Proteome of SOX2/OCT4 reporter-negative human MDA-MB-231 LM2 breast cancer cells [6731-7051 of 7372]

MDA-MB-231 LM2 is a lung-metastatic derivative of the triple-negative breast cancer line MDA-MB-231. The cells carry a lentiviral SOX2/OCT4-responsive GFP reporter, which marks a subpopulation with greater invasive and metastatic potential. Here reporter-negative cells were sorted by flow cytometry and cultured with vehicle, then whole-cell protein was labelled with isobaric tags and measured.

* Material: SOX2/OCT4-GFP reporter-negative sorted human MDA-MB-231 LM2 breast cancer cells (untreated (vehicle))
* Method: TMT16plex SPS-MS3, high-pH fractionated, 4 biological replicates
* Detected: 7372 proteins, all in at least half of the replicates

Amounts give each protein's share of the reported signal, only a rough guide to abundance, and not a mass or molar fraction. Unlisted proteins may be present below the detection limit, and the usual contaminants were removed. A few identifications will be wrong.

VPS26 endosomal protein sorting factor C (DSCR3) [A8MTY9]: 8.9 ppm; G0/G1 switch protein 2 (G0S2) [P27469]: 8.9 ppm; Epididymis secretory sperm binding protein (A0A384MDT9): 8.9 ppm; Small ribosomal subunit protein mS26 (MRPS26) [Q9BYN8]: 8.8 ppm; STAGA complex 65 subunit gamma (SUPT7L) [O94864]: 8.8 ppm; Ceramide-1-phosphate transfer protein (GLTPD1) [S4S694]: 8.8 ppm; Translation factor sui1 homolog (EIF1B) [Q53F41]: 8.8 ppm; G protein-coupled receptor kinase (GRK6) [F8W9W2]: 8.8 ppm; FKBPL [A0A0F7G8H5]: 8.8 ppm; F-box/LRR-repeat protein 3 (FBXL3) [Q9UKT7]: 8.8 ppm; UL16-binding protein 3 (ULBP3) [Q9BZM4]: 8.8 ppm; Histone H3.3 (H3-3A) [P84243]: 8.8 ppm; MLX-interacting protein (MLXIP) [Q9HAP2]: 8.8 ppm; NADH-ubiquinone oxidoreductase chain 5 (ND5) [C8XZF4]: 8.7 ppm; Differentially expressed in FDCP 8 homolog (DEF8) [Q6ZN54]: 8.7 ppm; Extracellular serine/threonine protein kinase FAM20C (FAM20C) [Q8IXL6]: 8.7 ppm; Solute carrier family 35 member F6 (SLC35F6) [Q8N357]: 8.7 ppm; YY1-associated protein 1 (YY1AP1) [Q9H869]: 8.7 ppm; Protein AF-10 (MLLT10) [P55197]: 8.7 ppm; POU domain protein (POU2F1) [A0A024R8Y2]: 8.7 ppm; cDNA FLJ55665, highly similar to A-kinase anchor protein 2 (AKAP2) [B4E2K2]: 8.7 ppm; Long-chain fatty acid transport protein 3 (SLC27A3) [Q5K4L6]: 8.7 ppm; KBTBD7 protein (KBTBD7) [Q6FI68]: 8.7 ppm.
Lysosomal dipeptide transporter MFSD1 (MFSD1) [Q9H3U5]: 8.7 ppm; BTB/POZ domain-containing adapter for CUL3-mediated RhoA degradation protein 2 (TNFAIP1) [Q13829]: 8.7 ppm; Zinc finger protein 827 (ZNF827) [Q17R98]: 8.7 ppm; Immediate early response 3-interacting protein 1 (IER3IP1) [A0A1W2PNR9]: 8.7 ppm; DNA-directed primase/polymerase protein (CCDC111) [D3DP56]: 8.6 ppm; NACHT, LRR and PYD domains-containing protein 1 (NLRP1) [Q9C000]: 8.6 ppm; Peptidylprolyl isomerase (FKBP14) [A0A090N7V8]: 8.6 ppm; Nucleoside diphosphate kinase 3 (NME3) [Q13232]: 8.6 ppm; Rho guanine nucleotide exchange factor 3 (ARHGEF3) [Q9NR81]: 8.6 ppm; Eukaryotic elongation factor 2 kinase (EEF2K) [O00418]: 8.6 ppm; Protein FAM221A (FAM221A) [A4D161]: 8.6 ppm; Adrenocortical dysplasia protein homolog (ACD) [Q96AP0]: 8.6 ppm; Transmembrane and ubiquitin-like domain-containing protein 1 (TMUB1) [Q9BVT8]: 8.6 ppm; Tumor necrosis factor receptor superfamily member 19L (RELT) [Q969Z4]: 8.6 ppm; Uridine diphosphate glucose pyrophosphatase NUDT14 (NUDT14) [O95848]: 8.5 ppm; IQ calmodulin-binding motif-containing protein 1 (IQCB1) [Q15051]: 8.5 ppm; BBSome complex member BBS7 (BBS7) [Q8IWZ6]: 8.5 ppm; Phosphodiesterase (PDE8B) [B3KN77]: 8.5 ppm; CYR61 protein (CYR61) [Q9UID7]: 8.5 ppm; Discs, large homolog 3 (Neuroendocrine-dlg, Drosophila), isoform CRA_b (DLG3) [Q5JUW8]: 8.5 ppm; Mitochondrial import inner membrane translocase subunit Tim10 B (TIMM10B) [Q9Y5J6]: 8.5 ppm; Reticulophagy regulator 3 (RETREG3) [Q86VR2]: 8.5 ppm; IRF1 protein (IRF1) [Q6FHN8]: 8.4 ppm.
Coiled-coil domain-containing protein 18 (CCDC18) [J3KP97]: 8.4 ppm; R3H domain-containing protein 2 (R3HDM2) [H7C0E9]: 8.4 ppm; G patch domain and ankyrin repeat-containing protein 1 (GPANK1) [A0A0A0MSL5]: 8.4 ppm; Tumor suppressor candidate 2 (TUSC2) [O75896]: 8.4 ppm; BCL-6 corepressor-like protein 1 (BCORL1) [A0A075B6Q3]: 8.4 ppm; Ribosome assembly protein METTL17, mitochondrial (METTL17) [Q9H7H0]: 8.4 ppm; Trinucleotide repeat-containing gene 18 protein (TNRC18) [H9KVB4]: 8.4 ppm; Paraneoplastic antigen MA2 (PNMA2) [Q5U5Z3]: 8.3 ppm; GA-binding protein subunit beta-1 (GABPB1) [Q06547]: 8.3 ppm; Stromal interaction molecule 2 (STIM2) [A0A1W2PRA1]: 8.3 ppm; E3 ubiquitin-protein ligase Topors (TOPORS) [A0A0F6QNT9]: 8.3 ppm; HFE (HFE) [A0A097CK88]: 8.3 ppm; Centromere protein P (CENPP) [A0A087WTF1]: 8.3 ppm; Mitochondrial DNA polymerase subunit gamma-2 (POLG2) [E5KS15]: 8.2 ppm; Retrotransposon Gag-like protein 8A (RTL8A) [Q9BWD3]: 8.2 ppm; cDNA, FLJ95507, highly similar to Homo sapiens pleckstrin homology domain containing, family A (phosphoinositide binding specific) member 1 (PLEKHA1), mRNA (PLEKHA1) [B2RBH1]: 8.2 ppm; Jouberin (AHI1) [Q8N157]: 8.2 ppm; Reticulophagy regulator 2 (RETREG2) [Q8NC44]: 8.2 ppm; Guanine nucleotide exchange factor MSS4 (RABIF) [P47224]: 8.2 ppm; GPN-loop GTPase 3 (GPN3) [Q9UHW5]: 8.2 ppm; Pleckstrin homology domain-containing family A member 3 (PLEKHA3) [Q9HB20]: 8.2 ppm; Transmembrane protein 200B (TMEM200B) [Q69YZ2]: 8.1 ppm; Protein MCM10 homolog (MCM10) [Q7L590]: 8.1 ppm.
Kelch-like protein 26 (KLHL26) [Q53HC5]: 8.1 ppm; Tastin (TROAP) [Q12815]: 8.1 ppm; AP-4 complex accessory subunit RUSC2 (RUSC2) [Q8N2Y8]: 8 ppm; Treslin (TICRR) [Q7Z2Z1]: 8 ppm; Putative serine/threonine-protein kinase PRKY (PRKY) [O43930]: 8 ppm; Small ribosomal subunit protein bS6m (MRPS6) [P82932]: 8 ppm; Cytoplasmic tRNA 2-thiolation protein 2 (CTU2) [H3BSW6]: 8 ppm; Mitochondrial enolase superfamily member 1 (ENOSF1) [Q7L5Y1]: 8 ppm; WD repeat and coiled-coil-containing protein (WDCP) [Q9H6R7]: 8 ppm; Huntingtin-interacting protein 1 (HIP1) [O00291]: 7.9 ppm; CHN1 (CHN1) [A0A2X0SFY7]: 7.9 ppm; U6 snRNA-associated Sm-like protein LSm3 (LSM3) [P62310]: 7.9 ppm; Abhydrolase domain containing 13, isoform CRA_a (ABHD13) [A0A024RDX1]: 7.9 ppm; Chromosome 3 open reading frame 39, isoform CRA_a (GTDC2) [A0A024R2P4]: 7.9 ppm; E3 ubiquitin-protein ligase RNF167 (RNF167) [Q9H6Y7]: 7.9 ppm; Myb/SANT-like DNA-binding domain-containing protein 3 (MSANTD3) [X6R907]: 7.9 ppm; Band 4.1-like protein 5 (EPB41L5) [Q9HCM4]: 7.9 ppm; HLA class II histocompatibility antigen, DR alpha chain (HLA-DRA) [P01903]: 7.9 ppm; AP-4 complex accessory subunit RUSC1 (RUSC1) [Q9BVN2]: 7.9 ppm; Centrosome and spindle pole-associated protein 1 (CSPP1) [Q1MSJ5]: 7.9 ppm; RNA pseudouridylate synthase domain-containing protein 1 (RPUSD1) [Q9UJJ7]: 7.9 ppm; Mitotic spindle assembly checkpoint protein MAD2B (MAD2L2) [Q9UI95]: 7.9 ppm; GPI-anchor transamidase component PIGU (PIGU) [Q9H490]: 7.9 ppm.
Testis development-related protein (TDRP) [Q86YL5]: 7.9 ppm; Claudin domain-containing protein 1 (CLDND1) [D6RIU2]: 7.8 ppm; cDNA FLJ38437 fis, clone FEBRA2016572, highly similar to Membralin (C19orf6) [B3KTL0]: 7.8 ppm; Cadherin EGF LAG seven-pass G-type receptor 1 (CELSR1) [Q9NYQ6]: 7.8 ppm; E3 ubiquitin-protein ligase RNF146 (RNF146) [Q9NTX7]: 7.8 ppm; Ubiquitin-conjugating enzyme E2 L5 (UBE2L5) [A0A1B0GUS4]: 7.8 ppm; Snurportin-1 (SNUPN) [O95149]: 7.8 ppm; cDNA FLJ36452 fis, clone THYMU2013916 (CARKD) [B3KSJ9]: 7.8 ppm; Probable splicing factor YJU2B (YJU2B) [P13994]: 7.8 ppm; Centrosomal protein of 170 kDa protein B (CEP170B) [Q9Y4F5]: 7.8 ppm; UPF0598 protein C8orf82 (C8orf82) [H0YF29]: 7.8 ppm; U6 snRNA phosphodiesterase 1 (USB1) [Q9BQ65]: 7.8 ppm; Trafficking protein particle complex subunit 14 (TRAPPC14) [Q8WVR3]: 7.8 ppm; cDNA FLJ36858 fis, clone ASTRO2015185, highly similar to POLIOVIRUS RECEPTOR (PVR) [B3KSS4]: 7.8 ppm; FGFR1 oncogene partner 2 (FGFR1OP2) [Q9NVK5]: 7.7 ppm; Testis-specific Y-encoded-like protein 2 (TSPYL2) [Q9H2G4]: 7.7 ppm; Protein FAM3A (FAM3A) [P98173]: 7.7 ppm; Triosephosphate isomerase (TPI1P1) [Q2QD09]: 7.7 ppm; 60S ribosomal protein L22-like 1 (RPL22L1) [C9JYQ9]: 7.7 ppm; Tail-anchored protein insertion receptor WRB (WRB) [B7Z1T1]: 7.7 ppm; HCG1741805, isoform CRA_c (PPP1R9A) [A4D1I0]: 7.7 ppm; Serine/threonine kinase 33, isoform CRA_a (STK33) [D3DQU7]: 7.7 ppm; BRCA1-A complex subunit Abraxas 1 (ABRAXAS1) [Q6UWZ7]: 7.7 ppm.
Transmembrane protein 205 (TMEM205) [Q6UW68]: 7.6 ppm; Distal membrane-arm assembly complex protein 2 (B4DNR0): 7.6 ppm; Protein lifeguard 3 (TMBIM1) [C9JWV9]: 7.6 ppm; Ran-binding protein 10 (RANBP10) [Q6VN20]: 7.6 ppm; Hydrolethalus syndrome 1, isoform CRA_a (HYLS1) [A0A024R3K0]: 7.6 ppm; Zinc finger MIZ domain-containing protein 2 (ZMIZ2) [Q8NF64]: 7.6 ppm; Large ribosomal subunit protein mL63 (MRPL57) [Q9BQC6]: 7.6 ppm; Homologous recombination OB-fold protein (HROB) [Q8N3J3]: 7.6 ppm; Intraflagellar transport protein 140 homolog (IFT140) [Q96RY7]: 7.6 ppm; Upstream stimulatory factor 2 (USF2) [Q15853]: 7.5 ppm; Suppressor of cytokine signaling 6, isoform CRA_a (SOCS6) [A0A024R379]: 7.5 ppm; Centromere protein X (CENPX) [A8MT69]: 7.5 ppm; HLA class II histocompatibility antigen, DRB1 beta chain (HLA-DRB1) [P01911]: 7.5 ppm; Sphingosine kinase 2 (SPHK2) [Q9NRA0]: 7.5 ppm; Family with sequence similarity 8, member A1, isoform CRA_a (FAM8A1) [A0A024R006]: 7.5 ppm; Huntingtin-interacting protein K (HYPK) [Q9NX55]: 7.5 ppm; TMEM104 [A8K544]: 7.5 ppm; Bromodomain testis-specific protein (BRDT) [Q58F21]: 7.4 ppm; Intersex-like (Drosophila) (MED29) [B4DUA7]: 7.4 ppm; Regulator of G-protein signaling 17 (RGS17) [Q9UGC6]: 7.4 ppm; Methionine-R-sulfoxide reductase B3 (MSRB3) [Q8IXL7]: 7.4 ppm; Uncharacterized protein C1orf109 (C1orf109) [V9GYI2]: 7.4 ppm; GATOR complex protein WDR59 (WDR59) [H3BMH3]: 7.4 ppm.
Serine/threonine-protein kinase PAK 6 (PAK6) [Q9NQU5]: 7.4 ppm; cDNA FLJ55028, highly similar to Transmembrane protein 66 (TMEM66) [B7Z307]: 7.4 ppm; Dynactin subunit 5 (DCTN5) [H3BR94]: 7.4 ppm; Low molecular weight phosphotyrosine protein phosphatase (ACP1) [P24666]: 7.4 ppm; Alpha-1,3-mannosyl-glycoprotein 4-beta-N-acetylglucosaminyltransferase B (MGAT4B) [Q9UQ53]: 7.3 ppm; Mitoguardin 2 (MIGA2) [Q7L4E1]: 7.3 ppm; Ubiquitin thioesterase OTU1 (YOD1) [Q5VVQ6]: 7.3 ppm; SH3-domain binding protein 5 (BTK-associated), isoform CRA_b (SH3BP5) [A0A024R2G6]: 7.3 ppm; cDNA FLJ60817, highly similar to Motile sperm domain-containing protein 1 (MOSPD1) [B4DR28]: 7.3 ppm; cAMP-dependent protein kinase catalytic subunit gamma (PRKACG) [P22612]: 7.3 ppm; Zinc finger matrin-type protein 5 (ZMAT5) [Q9UDW3]: 7.3 ppm; Myosin, heavy polypeptide 11, smooth muscle, isoform CRA_b (MYH11) [A0A024QZJ6]: 7.3 ppm; Protein fem-1 homolog A (FEM1A) [Q9BSK4]: 7.3 ppm; Similar to estrogen-related receptor alpha (ESRRA) [Q8N4S8]: 7.3 ppm; cDNA, FLJ93967, highly similar to Homo sapiens protocadherin beta 11 (PCDHB11), mRNA (PCDHB11) [B2R8M3]: 7.2 ppm; Protein CREG1 (CREG1) [O75629]: 7.2 ppm; Histone H3-7 (H3-7) [Q5TEC6]: 7.2 ppm; cDNA FLJ58193, highly similar to Protein phosphatase Slingshot homolog 2 (SSH2) [B4DK64]: 7.2 ppm; Ras-related protein Rap-2a (RAP2A) [P10114]: 7.2 ppm; N-acetylglucosamine-1-phosphodiester alpha-N-acetylglucosaminidase (NAGPA) [K7EPH3]: 7.2 ppm; Arrestin domain-containing protein 1 (ARRDC1) [Q5T371]: 7.2 ppm; Complement C4-B (C4B) [F5GXS0]: 7.1 ppm; Histone-lysine N-methyltransferase SETD1B (SETD1B) [Q9UPS6]: 7.1 ppm.
A disintegrin and metalloproteinase with thrombospondin motifs 15 (ADAMTS15) [Q8TE58]: 7.1 ppm; Cytochrome c oxidase subunit 7A2, mitochondrial (COX7A2) [P14406]: 7.1 ppm; Nucleoside diphosphate phosphatase ENTPD5 (ENTPD5) [O75356]: 7.1 ppm; Adenosine 5'-monophosphoramidase HINT3 (HINT3) [Q9NQE9]: 7.1 ppm; Oligonucleotide/oligosaccharide-binding fold containing 2B, isoform CRA_b (NABP2) [A0A024RB89]: 7.1 ppm; Leucine-rich repeat serine/threonine-protein kinase 1 (LRRK1) [Q38SD2]: 7.1 ppm; Nuclear envelope integral membrane protein 1 (NEMP1) [O14524]: 7.1 ppm; Transcription termination factor 3, mitochondrial (MTERF3) [Q96E29]: 7.1 ppm; Nuclear factor related to kappaB binding protein, isoform CRA_c (NFRKB) [A0A024R3K9]: 7 ppm; Sterol regulatory element-binding protein cleavage-activating protein (SCAP) [Q12770]: 7 ppm; CD99 antigen-like 2, isoform CRA_d (CD99L2) [A0A024RC16]: 7 ppm; HLA class II histocompatibility antigen, DM alpha chain (HLA-DMA) [P28067]: 7 ppm; Protein phosphatase PTC7 homolog (PPTC7) [Q8NI37]: 7 ppm; MBT domain-containing protein 1 (MBTD1) [Q05BQ5]: 7 ppm; cDNA, FLJ94171, highly similar to Homo sapiens solute carrier family 25 (mitochondrial carrier (SLC25A15) [B2R921]: 7 ppm; cDNA FLJ20837 fis, clone ADKA02602 (Q9NWI4): 7 ppm; Presenilin-associated rhomboid-like protein, mitochondrial (A0A1W2PP11): 6.9 ppm; Zinc finger protein 64 (ZFP64) [Q9NTW7]: 6.9 ppm; Ribosomal RNA processing protein 36 homolog (RRP36) [Q96EU6]: 6.9 ppm; Centromere protein R (ITGB3BP) [Q13352]: 6.9 ppm; Coiled-coil-helix-coiled-coil-helix domain containing 8, isoform CRA_a (COA4) [A0A024R5J6]: 6.9 ppm; E3 ubiquitin-protein transferase RMND5B (RMND5B) [Q96G75]: 6.9 ppm; Leucine-rich repeat-containing protein 41 (LRRC41) [Q15345]: 6.9 ppm.
Protein YIPF1 (YIPF1) [Q9Y548]: 6.8 ppm; Serine/threonine kinase 17a (Apoptosis-inducing), isoform CRA_a (STK17A) [A0A024RA53]: 6.8 ppm; Allergin-1 (MILR1) [Q7Z6M3]: 6.8 ppm; Epoxide hydrolase 4 (EPHX4) [Q8IUS5]: 6.8 ppm; Structure-specific endonuclease subunit SLX4 (SLX4) [Q8IY92]: 6.8 ppm; DENN domain-containing protein 11 (DENND11) [A4D1U4]: 6.8 ppm; Receptor protein-tyrosine kinase (KDR) [Q59EB0]: 6.8 ppm; Transcription termination factor 1, mitochondrial (MTERF) [B4DPR9]: 6.8 ppm; Protein Churchill (CHURC1) [Q8WUH1]: 6.8 ppm; Polyadenylate-binding protein 4-like (PABPC4L) [P0CB38]: 6.8 ppm; Malignant fibrous histiocytoma-amplified sequence 1 (MFHAS1) [Q9Y4C4]: 6.8 ppm; BTB/POZ domain-containing protein 9 (BTBD9) [Q96Q07]: 6.8 ppm; Zinc finger CCHC-type and RNA binding motif 1, isoform CRA_a (ZCRB1) [A0A024R106]: 6.7 ppm; Granule associated Rac and RHOG effector protein 1 (GARRE1) [O15063]: 6.7 ppm; Signal peptide peptidase-like 2B (SPPL2B) [Q8TCT7]: 6.7 ppm; Alpha-mannosidase (MAN2B2) [B7Z754]: 6.6 ppm; SH2-B homolog, isoform CRA_a (SH2B1) [A0A024QZ92]: 6.6 ppm; GATOR complex protein WDR24 (WDR24) [A0A3B3ISA1]: 6.6 ppm; Uncharacterized protein (AMMECR1L) [A0A024RAG1]: 6.6 ppm; Transmembrane protein 222 (TMEM222) [Q8TDQ4]: 6.6 ppm; cDNA FLJ76704, highly similar to Homo sapiens leukemia inhibitory factor receptor (LIFR), mRNA (LIFR) [A8K1Z4]: 6.6 ppm; cDNA FLJ39896 fis, clone SPLEN2016972 (GRAMD1A) [B3KUH3]: 6.6 ppm; ERCC8 [A8K3W1]: 6.6 ppm.
Intermembrane lipid transfer protein VPS13D (VPS13D) [Q5THJ4]: 6.5 ppm; Mediator of RNA polymerase II transcription subunit 19 (MED19) [A0JLT2]: 6.5 ppm; DOK1 protein (DOK1) [Q14CB2]: 6.5 ppm; Nucleoporin NUP42 (NUP42) [O15504]: 6.5 ppm; Calcium load-activated calcium channel (TMCO1) [B7Z591]: 6.5 ppm; UBX domain-containing protein 2A (UBXN2A) [P68543]: 6.5 ppm; 40-kDa huntingtin-associated protein (F8A1) [P23610]: 6.5 ppm; Glycosylated lysosomal membrane protein (GLMP) [Q8WWB7]: 6.5 ppm; TBC1 domain family member 20 (TBC1D20) [Q96BZ9]: 6.5 ppm; 1-acyl-sn-glycerol-3-phosphate acyltransferase delta (AGPAT4) [Q9NRZ5]: 6.5 ppm; cDNA FLJ13173 fis, clone NT2RP3003831, highly similar to Endonuclease G-like 1 (EXOG) [B3KN09]: 6.5 ppm; Cytochrome c oxidase subunit 5A, mitochondrial (COX5A) [H3BNX8]: 6.4 ppm; U7 snRNA-associated Sm-like protein LSm10 (LSM10) [Q969L4]: 6.4 ppm; DNA repair protein RAD51 homolog 2 (RAD51B) [C9JYJ0]: 6.4 ppm; Filamin-binding LIM protein 1 (FBLIM1) [Q8WUP2]: 6.4 ppm; Ras-related protein Rab-11B (RAB11B) [Q15907]: 6.4 ppm; NET1 (NET1) [A0A2X0SFV4]: 6.4 ppm; cDNA FLJ13518 fis, clone PLACE1005799 (FAM129B) [Q9H8K1]: 6.4 ppm; Probable ATP-dependent RNA helicase DDX28 (DDX28) [Q9NUL7]: 6.4 ppm; cDNA FLJ31917 fis, clone NT2RP7004925, highly similar to Sprouty-related, EVH1 domain-containing protein 2 (SPRED2) [B3KPL5]: 6.4 ppm; Rap1 GTPase-activating protein 2 (RAP1GAP2) [Q684P5]: 6.4 ppm; F-box/WD repeat-containing protein 9 (FBXW9) [Q5XUX1]: 6.4 ppm; Centromere protein N (CENPN) [Q96H22]: 6.3 ppm.
3-beta-hydroxysteroid-Delta(8),Delta(7)-isomerase (EBP) [C9J719]: 6.3 ppm; Protein FAM168A (FAM168A) [Q92567]: 6.3 ppm; Vesicle-associated membrane protein 3 (VAMP3) [Q15836]: 6.3 ppm; Transcription termination factor 4, mitochondrial (MTERF4) [Q7Z6M4]: 6.3 ppm; Sugar phosphate phosphatase (C6orf211) [B4DPT6]: 6.3 ppm; Vitamin K epoxide reductase complex subunit 1 (VKORC1) [Q9BQB6]: 6.3 ppm; DNA-binding protein SATB1 (SATB1) [Q01826]: 6.2 ppm; Syntaxin-1B (STX1B) [P61266]: 6.2 ppm; Transmembrane protein 51 (TMEM51) [Q9NW97]: 6.2 ppm; Sorting nexin-24 (SNX24) [Q9Y343]: 6.2 ppm; E3 ubiquitin-protein ligase MIB2 (MIB2) [E9PD12]: 6.2 ppm; Beta-actin-like protein 2 (ACTBL2) [Q562R1]: 6.2 ppm; Casein kinase I isoform gamma-1 (CSNK1G1) [A0A0U1RQY7]: 6.2 ppm; Xylosyltransferase 2 (XYLT2) [Q9H1B5]: 6.2 ppm; Claudin-12 (CLDN12) [P56749]: 6.2 ppm; Protocadherin gamma-C3 (PCDHGC3) [Q9UN70]: 6.2 ppm; Plakophilin-1 (PKP1) [Q13835]: 6.2 ppm; Rho GTPase-activating protein 42 (ARHGAP42) [E9PJK4]: 6.2 ppm; Checkpoint protein (HUS1) [A4D2F2]: 6.1 ppm; DNA replication factor Cdt1 (CDT1) [Q9H211]: 6.1 ppm; cDNA FLJ55173, highly similar to Nuclear distribution protein nudE-like 1 (NDEL1) [B4DS41]: 6.1 ppm; AMP-activated protein kinase beta 2 non-catalytic subunit isoform A (PRKAB2) [X5D2Z8]: 6.1 ppm; Probable inactive tRNA-specific adenosine deaminase-like protein 3 (ADAT3) [Q96EY9]: 6.1 ppm.
cDNA FLJ51733, highly similar to RING finger protein 41 (RNF41) [B4E353]: 6.1 ppm; cDNA FLJ57883, highly similar to Optic atrophy 3 protein (OPA3) [B4DK77]: 6.1 ppm; Frizzled-8 (FZD8) [Q9H461]: 6.1 ppm; Serine-rich coiled-coil domain-containing protein 2 (CCSER2) [Q9H7U1]: 6 ppm; Serine/threonine-protein phosphatase (PPP2CB) [Q8WZ56]: 6 ppm; cDNA FLJ55608, highly similar to Restin-like protein 2 (CLIP4) [B7Z936]: 6 ppm; Solute carrier organic anion transporter family member 3A1 (SLCO3A1) [Q9UIG8]: 6 ppm; CASC5 protein (CASC5) [Q05C46]: 6 ppm; E3 ubiquitin-protein ligase RNF187 (RNF187) [A0A1X7SBW3]: 6 ppm; KIAA0100, isoform CRA_a (KIAA0100) [K7EQ86]: 6 ppm; Solute carrier family 35 member G2 (SLC35G2) [Q8TBE7]: 6 ppm; RAB6A-GEF complex partner protein 2 (RGP1) [Q92546]: 6 ppm; Hippocampus abundant transcript-like protein 1 (MFSD14B) [Q5SR56]: 5.9 ppm; KICSTOR complex protein SZT2 (SZT2) [Q5T011]: 5.9 ppm; Small ribosomal subunit protein uS14m (MRPS14) [O60783]: 5.9 ppm; Trans-3-hydroxy-L-proline dehydratase (L3HYPDH) [Q96EM0]: 5.8 ppm; Ring finger protein 126, isoform CRA_b (RNF126) [A0A024R206]: 5.8 ppm; Pterin-4-alpha-carbinolamine dehydratase (PCBD1) [P61457]: 5.8 ppm; Katanin-interacting protein (KATNIP) [O60303]: 5.8 ppm; cDNA FLJ38584 fis, clone HCHON2008989, highly similar to Salvador homolog 1 protein (45 kDa WW domain protein) (SAV1) [B3KTQ1]: 5.8 ppm; Very-long-chain (3R)-3-hydroxyacyl-CoA dehydratase 1 (HACD1) [B0YJ81]: 5.8 ppm; cDNA FLJ76748, highly similar to Homo sapiens TatD DNase domain containing 2 (TATDN2), mRNA (TATDN2) [A8K179]: 5.8 ppm; Exostosin-1 (EXT1) [Q16394]: 5.7 ppm.
Signal peptidase complex catalytic subunit SEC11C (SEC11C) [Q9BY50]: 5.7 ppm; Neutral alpha-glucosidase C (GANC) [Q8TET4]: 5.7 ppm; AG02 (NBPF10) [Q8IX62]: 5.7 ppm; cDNA FLJ35174 fis, clone PLACE6013386, highly similar to Beta-1,4-galactosyltransferase 3 (B4GALT3) [B3KRZ6]: 5.7 ppm; cAMP-regulated phosphoprotein 19 (ARPP19) [H3BQ52]: 5.7 ppm; Selenoprotein N (SELENON) [Q9NZV5]: 5.7 ppm; V-maf musculoaponeurotic fibrosarcoma oncogene homolog K (Avian) (MAFK) [A8WFP5]: 5.7 ppm; Proline and serine-rich protein 1 (PROSER1) [Q86XN7]: 5.7 ppm; N-acetylgalactosamine kinase (GALK2) [B7ZAX5]: 5.6 ppm; Alternative protein CHTF8 (CHTF8) [L0R4W3]: 5.6 ppm; Lambda-crystallin homolog (CRYL1) [Q9Y2S2]: 5.6 ppm; BMP and activin membrane-bound inhibitor homolog (BAMBI) [A8K3M4]: 5.6 ppm; Vascular endothelial zinc finger 1 (VEZF1) [J3QSH4]: 5.6 ppm; Unconventional myosin-Vc (MYO5C) [Q9NQX4]: 5.6 ppm; Chromosome 6 open reading frame 106, isoform CRA_a (C6orf106) [A0A024RCW2]: 5.6 ppm; Ribokinase (RBKS) [Q9H477]: 5.6 ppm; Transcription initiation factor TFIID subunit 4 (TAF4) [O00268]: 5.5 ppm; CAAX prenyl protease 2 (RCE1) [Q9Y256]: 5.5 ppm; UPF0183 protein C16orf70 (C16orf70) [H3BSG0]: 5.5 ppm; Basal cell adhesion molecule (BCAM) [A0A087WXM8]: 5.5 ppm; Zinc finger homeobox protein 3 (ZFHX3) [Q15911]: 5.5 ppm; tRNA (guanine-N(7)-)-methyltransferase (METTL1) [A0A024RB62]: 5.5 ppm; Toll-like receptor (TLR6) [B2R933]: 5.5 ppm.
Putative histone H2B type 2-C (H2BC20P) [Q6DN03]: 5.5 ppm; E3 ubiquitin-protein ligase RNF19B (RNF19B) [Q6ZMZ0]: 5.5 ppm; Tissue alpha-L-fucosidase (FUCA1) [P04066]: 5.5 ppm; TRPM8 channel-associated factor 2 (TCAF2) [A6NFQ2]: 5.5 ppm; E3 ubiquitin-protein ligase RFWD3 (RFWD3) [Q6PCD5]: 5.5 ppm; Zinc finger, HIT type 3, isoform CRA_a (ZNHIT3) [A0A024R0X8]: 5.5 ppm; Mitochondrial amidoxime reducing component 2 (MTARC2) [Q969Z3]: 5.4 ppm; Mitochondrial mRNA pseudouridine synthase RPUSD3 (RPUSD3) [Q6P087]: 5.4 ppm; NHS-like protein 1 (NHSL1) [Q5SYE7]: 5.4 ppm; Protein zer-1 homolog (ZER1) [Q7Z7L7]: 5.4 ppm; GABPB2 [B2R924]: 5.4 ppm; Ninein (NIN) [C9J066]: 5.4 ppm; FLJ00009 protein (SLC12A9) [Q9H7Q8]: 5.4 ppm; cDNA FLJ50553, highly similar to Integral membrane protein DGCR2/IDD (DGCR2) [B7Z3T5]: 5.4 ppm; FMR1-interacting protein NUFIP1 (NUFIP1) [Q9UHK0]: 5.4 ppm; ZNF507 protein (ZNF507) [B9EGE7]: 5.4 ppm; cDNA FLJ51086, highly similar to BCL2/adenovirus E1B 19 kDa protein-interacting protein 3 (BNIP3L) [B4DTN1]: 5.4 ppm; Pleckstrin homology domain-containing family J member 1 (PLEKHJ1) [Q9NW61]: 5.4 ppm; Ubiquitin-like protein 3 (UBL3) [O95164]: 5.4 ppm; Methanethiol oxidase (SELENBP1) [Q13228]: 5.4 ppm; Kelch-like protein 25 (KLHL25) [Q9H0H3]: 5.3 ppm; Ubiquitin-conjugating enzyme E2 G2 (UBE2G2) [P60604]: 5.3 ppm.